**2,3,5-Trimethylpyrazine**

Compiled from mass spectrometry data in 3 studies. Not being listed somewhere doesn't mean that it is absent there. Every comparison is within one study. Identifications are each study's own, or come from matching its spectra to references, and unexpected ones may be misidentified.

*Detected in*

* urine (Homo sapiens)	1 study
* vinegar (microbial community)	1 study
* small intestine lumen (microbial community with Homo sapiens)	1 study
* stool (microbial community with Homo sapiens)	1 study